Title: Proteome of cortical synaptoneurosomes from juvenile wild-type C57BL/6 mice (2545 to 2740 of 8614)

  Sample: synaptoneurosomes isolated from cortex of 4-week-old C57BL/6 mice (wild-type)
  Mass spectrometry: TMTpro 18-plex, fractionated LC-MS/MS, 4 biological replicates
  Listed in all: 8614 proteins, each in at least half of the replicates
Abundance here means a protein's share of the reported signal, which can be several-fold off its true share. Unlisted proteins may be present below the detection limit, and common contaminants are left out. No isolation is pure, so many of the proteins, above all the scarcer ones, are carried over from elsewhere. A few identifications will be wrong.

rank	symbol	protein	abundance (ppm)	usual location
2545	Rab31	Ras-related protein Rab-31	98	early endosome and Golgi
2546	Atg2a	Autophagy-related protein 2 homolog A	98	preautophagosomal structure membrane and lipid droplet
2547	Map7	Ensconsin	98	cytoplasm and perinuclear region
2548	Pik3r2	Phosphatidylinositol 3-kinase regulatory subunit beta	98	
2549	Rpl13	Large ribosomal subunit protein eL13	98	cytoplasm
2550	Hectd3	E3 ubiquitin-protein ligase HECTD3	98	cytoplasm and perinuclear region
2551	Atxn2	Ataxin-2	98	cytoplasm
2552	Rab6b	Ras-related protein Rab-6B	98	Golgi and endoplasmic reticulum
2553	Pnp	Purine nucleoside phosphorylase	98	cytoplasm
2554	Nlgn4l	Neuroligin 4-like	98	cell membrane and postsynaptic cell membrane
2555	Dynll1	Dynein light chain 1, cytoplasmic	98	cytoplasm and cytoskeleton
2556	Aplp2	Amyloid beta precursor like protein 2	98	
2557	Ryr3	Ryanodine receptor 3	98	sarcoplasmic reticulum membrane
2558	Frmpd3	FERM and PDZ domain containing 3	98	
2559	Glrx3	Glutaredoxin-3	97	cytoplasm and cytosol
2560	Apool	MICOS complex subunit Mic27	97	mitochondrion
2561	Cplx3	Complexin-3	97	synapse and cell membrane
2562	Lamb1	Laminin subunit beta-1	97	secreted and extracellular space
2563	Dars2	Aspartate--tRNA ligase, mitochondrial	97	mitochondrion
2564	Nherf2	Na(+)/H(+) exchange regulatory cofactor NHE-RF2	97	endomembrane system and nucleus
2565	Gabrb1	Gamma-aminobutyric acid receptor subunit beta-1	97	postsynaptic cell membrane and cell membrane
2566	Cbarp	Voltage-dependent calcium channel beta subunit-associated regulatory protein	97	cytoplasmic vesicle and secretory vesicle
2567	Map9	Microtubule-associated protein 9	97	cytoplasm and cytoskeleton
2568	Gmppb	Mannose-1-phosphate guanylyltransferase catalytic subunit beta	97	cytoplasm
2569	Islr2	Immunoglobulin superfamily containing leucine-rich repeat protein 2	97	cell membrane
2570	Cbl	E3 ubiquitin-protein ligase CBL	97	cytoplasm and cell membrane
2571	Kcnh7	Voltage-gated inwardly rectifying potassium channel KCNH7	97	cell membrane
2572	Srrt	Serrate RNA effector molecule homolog	97	nucleus and nucleoplasm
2573	Psmb1	Proteasome subunit beta type-1	97	cytoplasm and nucleus
2574	Pspc1	Paraspeckle component 1	97	nucleus and nucleolus
2575	Gm20431	Predicted gene 20431	97	
2576	Rpl10/Rpl10l	Large ribosomal subunit protein uL16	97	cytoplasm
2577	Ttll12	Tubulin--tyrosine ligase-like protein 12	97	cytoplasm and midbody
2578	Atp2c1	Calcium-transporting ATPase type 2C member 1	97	Golgi
2579	Adam11	Disintegrin and metalloproteinase domain-containing protein 11	97	presynaptic cell membrane and perikaryon
2580	Kiaa1671	Uncharacterized protein KIAA1671	97	
2581	Prpf19	Pre-mRNA-processing factor 19	96	nucleus and nucleoplasm
2582	Usp4	Ubiquitin carboxyl-terminal hydrolase 4	96	cytoplasm and nucleus
2583	Czib	CXXC motif containing zinc binding protein	96	
2584	Spast	Spastin	96	membrane and endoplasmic reticulum
2585	Cmas	N-acylneuraminate cytidylyltransferase	96	nucleus
2586	Abcf2	ATP-binding cassette sub-family F member 2	96	
2587	Atp6ap1	V-type proton ATPase subunit S1	96	endoplasmic reticulum and cytoplasmic vesicle
2588	Man2c1	Alpha-mannosidase 2C1	96	cytoplasm
2589	Rbp1	Retinol-binding protein 1	96	cytoplasm and lipid droplet
2590	Cspg5	Chondroitin sulfate proteoglycan 5	96	cell membrane and synaptic cell membrane
2591	Htra2	Serine protease HTRA2, mitochondrial	96	mitochondrion
2592	Znfx1	NFX1-type zinc finger-containing protein 1	96	mitochondrion and cytoplasm
2593	Slc38a3	Sodium-coupled neutral amino acid transporter 3	96	cell membrane and basolateral cell membrane
2594	Ca4	Carbonic anhydrase 4	96	cell membrane
2595	Khdrbs3	KH domain-containing, RNA-binding, signal transduction-associated protein 3	96	nucleus
2596	Tecr	Very-long-chain enoyl-CoA reductase	96	endoplasmic reticulum
2597	Crip2	Cysteine-rich protein 2	96	
2598	Timm9	Mitochondrial import inner membrane translocase subunit Tim9	96	mitochondrion
2599	Mib1	E3 ubiquitin-protein ligase MIB1	96	cytoplasm and cytoskeleton
2600	Cpm	Carboxypeptidase M	96	cell membrane
2601	Sart1	U4/U6.U5 tri-snRNP-associated protein 1	96	nucleus
2602	Prpf40a	Pre-mRNA-processing factor 40 homolog A	96	nucleus
2603	Bcl2l13	Bcl-2-like protein 13	95	mitochondrion
2604	Aifm3	Apoptosis-inducing factor 3	95	mitochondrion
2605	Mlf2	Myeloid leukemia factor 2	95	cytoplasm and nucleus
2606	Nup54	Nuclear pore complex protein Nup54	95	nucleus and nuclear pore complex
2607	Vps29	Vacuolar protein sorting-associated protein 29	95	cytoplasm and membrane
2608	Trappc14	Trafficking protein particle complex subunit 14	95	cytoplasm and cytoskeleton
2609	Tbck	TBC domain-containing protein kinase-like protein	95	cytoplasm and cytoskeleton
2610	Sar1b	Small COPII coat GTPase SAR1B	95	endoplasmic reticulum and Golgi
2611	Ik	Protein Red	95	nucleus and nucleoplasm
2612	Ubr2	E3 ubiquitin-protein ligase UBR2	95	nucleus and chromosome
2613	Hdac5	Histone deacetylase 5	95	nucleus and cytoplasm
2614	Depdc5	GATOR1 complex protein DEPDC5	95	lysosome and cytoplasm
2615	Tbc1d17	TBC1 domain family member 17	95	cytoplasmic vesicle and autophagosome
2616	Lrrc8c	Volume-regulated anion channel subunit LRRC8C	95	cell membrane and endoplasmic reticulum
2617	Pde4a	3',5'-cyclic-AMP phosphodiesterase 4A	95	cytoplasm and cytosol
2618	Skic2	Superkiller complex protein 2	94	nucleus and cytoplasm
2619	Zyg11b	Protein zyg-11 homolog B	94	
2620	Scrn3	Secernin-3	94	
2621	Pcbp1	Poly(rC)-binding protein 1	94	nucleus and cytoplasm
2622	Tbcel	Tubulin-specific chaperone cofactor E-like protein	94	cytoplasm and cytoskeleton
2623	Psmd9	26S proteasome non-ATPase regulatory subunit 9	94	
2624	Osbp2	Oxysterol-binding protein 2	94	membrane and cytoplasmic vesicle
2625	Sf3a3	Splicing factor 3A subunit 3	94	nucleus
2626	Tp53bp1	TP53-binding protein 1	94	nucleus and chromosome
2627	Fth1	Ferritin heavy chain	94	cytoplasm and cytoplasmic vesicle
2628	Akap10	A-kinase anchor protein 10, mitochondrial	94	mitochondrion and membrane
2629	Nsmf	NMDA receptor synaptonuclear signaling and neuronal migration factor	94	nucleus and cytoplasm
2630	Purb	Transcriptional regulator protein Pur-beta	94	nucleus
2631	Pigs	GPI-anchor transamidase component PIGS	94	endoplasmic reticulum
2632	Zmpste24	CAAX prenyl protease 1 homolog	94	endoplasmic reticulum and nucleus
2633	Adcy3	Adenylate cyclase type 3	94	cell membrane and cell projection
2634	Rragc	Ras-related GTP-binding protein C	94	cytoplasm and nucleus
2635	Sec24b	SEC24 homolog B, COPII coat complex component	94	
2636	Metap2	Methionine aminopeptidase 2	94	cytoplasm
2637	Sccpdh	Saccharopine dehydrogenase-like oxidoreductase	94	
2638	Stk38l	Serine/threonine-protein kinase 38-like	94	cytoplasm and cytoskeleton
2639	Rftn2	Raftlin-2	94	cell membrane
2640	Capza1	F-actin-capping protein subunit alpha-1	94	cytoplasm and cytoskeleton
2641	Ppm1f	Protein phosphatase 1F	94	
2642	Ahctf1	Protein ELYS	94	chromosome and centromere
2643	Trappc12	Trafficking protein particle complex subunit 12	94	endoplasmic reticulum and nucleus
2644	Cdh6	Cadherin-6	93	cell membrane
2645	Pcdh19	Protocadherin-19	93	cell membrane
2646	Nagk	N-acetyl-D-glucosamine kinase	93	
2647	Hpca	Neuron-specific calcium-binding protein hippocalcin	93	cytoplasm and cytosol
2648	Pdcd5	Programmed cell death protein 5	93	
2649	Iqcb1	IQ calmodulin-binding motif-containing protein 1	93	cytoplasm and cytoskeleton
2650	Abcf1	ATP-binding cassette sub-family F member 1	93	cytoplasm and nucleus
2651	Irgq	Immunity-related GTPase family Q protein	93	lysosome and cytoplasmic vesicle
2652	Gucy1a1	Guanylate cyclase soluble subunit alpha-1	93	cytoplasm
2653	Dop1b	Protein DOP1B	93	early endosome membrane and Golgi
2654	Rps6kc1	Ribosomal protein S6 kinase delta-1	93	cytoplasm and membrane
2655	Slit2	Slit homolog 2 protein	93	secreted
2656	Gng12	Guanine nucleotide-binding protein G(I)/G(S)/G(O) subunit gamma-12	93	cell membrane
2657	Lrrc59	Leucine-rich repeat-containing protein 59	93	microsome membrane and endoplasmic reticulum
2658	Fmr1	Fragile X messenger ribonucleoprotein 1	93	cytoplasm and cytoplasmic ribonucleoprotein granule
2659	Slc4a3	Anion exchange protein 3	93	cell membrane
2660	Cyb5b	Cytochrome b5 type B	93	mitochondrion
2661	Plgrkt	Plasminogen receptor (KT)	92	cell membrane
2662	Pnpla6	Patatin-like phospholipase domain-containing protein 6	92	endoplasmic reticulum
2663	Arap2	Arf-GAP with Rho-GAP domain, ANK repeat and PH domain-containing protein 2	92	cytoplasm
2664	Bltp2	Bridge-like lipid transfer protein family member 2	92	cell membrane and endoplasmic reticulum
2665	Rpl6	Large ribosomal subunit protein eL6	92	cytoplasm and cytosol
2666	Itpr2	Inositol 1,4,5-trisphosphate-gated calcium channel ITPR2	92	endoplasmic reticulum and cytoplasmic vesicle
2667	Micall1	MICAL-like protein 1	92	recycling endosome membrane and late endosome membrane
2668	Ppfia1	Ppfia1 protein	92	
2669	Rpl7a	Large ribosomal subunit protein eL8	92	cytoplasm
2670	Sub1	Activated RNA polymerase II transcriptional coactivator p15	92	nucleus
2671	Pkn1	Serine/threonine-protein kinase N1	92	cytoplasm and nucleus
2672	Igf1r	Insulin-like growth factor 1 receptor	92	cell membrane
2673	Cacnb1	Voltage-dependent L-type calcium channel subunit beta-1	92	cell membrane and sarcolemma
2674	Ech1	Delta(3,5)-Delta(2,4)-dienoyl-CoA isomerase, mitochondrial	92	mitochondrion and peroxisome
2675	Strbp	Spermatid perinuclear RNA-binding protein	92	cytoplasm and cytoskeleton
2676	Rps13	Small ribosomal subunit protein uS15	92	cytoplasm and nucleus
2677	Ubxn2b	UBX domain-containing protein 2B	92	nucleus and cytoplasm
2678	Nolc1	Nucleolar and coiled-body phosphoprotein 1	92	nucleus and nucleolus
2679	Cntnap5a	Contactin-associated protein like 5-1	92	membrane
2680	Mtss2	Protein MTSS 2	92	cytoplasm and cell projection
2681	Gstz1	Maleylacetoacetate isomerase	92	cytoplasm
2682	Nipsnap3b	Protein NipSnap homolog 3B	92	cytoplasm and cytosol
2683	Mctp1	Multiple C2 and transmembrane domain-containing protein 1	92	cytoplasmic vesicle and secretory vesicle
2684	Stat3	Signal transducer and activator of transcription 3	92	cytoplasm and nucleus
2685	Mrpl13	Large ribosomal subunit protein uL13m	92	mitochondrion
2686	Abcb8	Mitochondrial potassium channel ATP-binding subunit	92	mitochondrion
2687	Srsf4	Serine/arginine-rich splicing factor 4	91	nucleus
2688	Lgi3	Leucine-rich repeat LGI family member 3	91	secreted and cytoplasmic vesicle
2689	Snrnp70	U1 small nuclear ribonucleoprotein 70 kDa	91	nucleus and nucleoplasm
2690	Camk2n1	Calcium/calmodulin-dependent protein kinase II inhibitor 1	91	synapse and cell projection
2691	Vps39	Vam6/Vps39-like protein	91	cytoplasm and lysosome
2692	Bcs1l	Mitochondrial chaperone BCS1	91	mitochondrion
2693	Exog	Nuclease EXOG, mitochondrial	91	mitochondrion
2694	Ptgr2	Prostaglandin reductase 2	91	cytoplasm
2695	Prkab2	5'-AMP-activated protein kinase subunit beta-2	91	
2696	Agtpbp1	Cytosolic carboxypeptidase 1	91	cytoplasm and cytosol
2697	Mapk8ip1	C-Jun-amino-terminal kinase-interacting protein 1	91	cytoplasm and perinuclear region
2698	Osbpl2	Oxysterol-binding protein-related protein 2	91	cytoplasm and cytosol
2699	Btbd17	BTB/POZ domain-containing protein 17	91	secreted
2700	Mta1	Metastasis-associated protein MTA1	91	nucleus and cytoplasm
2701	Map2k6	Dual specificity mitogen-activated protein kinase kinase 6	91	nucleus and cytoplasm
2702	Isoc2a	Isochorismatase domain-containing protein 2A	91	cytoplasm and nucleus
2703	Lrp4	Low-density lipoprotein receptor-related protein 4	91	cell membrane
2704	Arf5	ADP-ribosylation factor 5	91	Golgi and cytoplasm
2705	Trip12	E3 ubiquitin-protein ligase TRIP12	90	nucleus and nucleoplasm
2706	Tecpr2	Tectonin beta-propeller repeat containing 2	90	
2707	Xrn1	5'-3' exoribonuclease 1	90	cytoplasm
2708	Ankrd63	Ankyrin repeat domain-containing protein 63	90	
2709	Armt1	Damage-control phosphatase ARMT1	90	
2710	Uap1l1	UDP-N-acetylhexosamine pyrophosphorylase-like protein 1	90	
2711	Znf326	DBIRD complex subunit ZNF326	90	nucleus
2712	Bag1	BAG family molecular chaperone regulator 1	90	nucleus and cytoplasm
2713	Dcc	Netrin receptor DCC	90	membrane
2714	Alad	Delta-aminolevulinic acid dehydratase	90	cytoplasm and cytosol
2715	Rps18-ps5		90	
2716	Rapgef1	CRK SH3-binding GNRP	90	
2717	Reep5	Receptor expression-enhancing protein 5	90	endoplasmic reticulum and sarcoplasmic reticulum membrane
2718	Pten	Phosphatidylinositol 3,4,5-trisphosphate 3-phosphatase and dual-specificity protein phosphatase PTEN	90	cytoplasm and nucleus
2719	Sgta	Small glutamine-rich tetratricopeptide repeat-containing protein alpha	90	cytoplasm and nucleus
2720	Glyr1	Cytokine-like nuclear factor N-PAC	90	nucleus and chromosome
2721	Txndc5	Thioredoxin domain-containing protein 5	89	endoplasmic reticulum
2722	Pgap1	GPI inositol-deacylase	89	endoplasmic reticulum
2723	Dync2h1	Cytoplasmic dynein 2 heavy chain 1	89	cytoplasm and cytoskeleton
2724	Plppr2	Phospholipid phosphatase-related protein type 2	89	membrane
2725	Prxl2b	Prostamide/prostaglandin F synthase	89	cytoplasm and cytosol
2726	Neto2	Neuropilin and tolloid-like protein 2	89	cell membrane
2727	Aacs	Acetoacetyl-CoA synthetase	89	cytoplasm and cytosol
2728	Ubac1	Ubiquitin-associated domain-containing protein 1	89	cytoplasm
2729	Tbc1d13	TBC1 domain family member 13	89	membrane and cytoplasm
2730	Bpgm	Bisphosphoglycerate mutase	89	
2731	Rab4b	Ras-related protein Rab-4B	89	cell membrane and early endosome membrane
2732	Tbrg4	FAST kinase domain-containing protein 4	89	mitochondrion
2733	Tmcc2	Transmembrane and coiled-coil domains protein 2	89	endoplasmic reticulum
2734	Alpl	Alkaline phosphatase, tissue-nonspecific isozyme	89	cell membrane and extracellular vesicle membrane
2735	Cyp2j9	unspecific monooxygenase	89	
2736	Chn1	N-chimaerin	89	
2737	Pfdn2	Prefoldin subunit 2	89	nucleus and cytoplasm
2738	Eif3d	Eukaryotic translation initiation factor 3 subunit D	89	cytoplasm
2739	Hnrnph3	Heterogeneous nuclear ribonucleoprotein H3	89	
2740	Dmwd	Dystrophia myotonica WD repeat-containing protein	89	cytoplasm and nucleus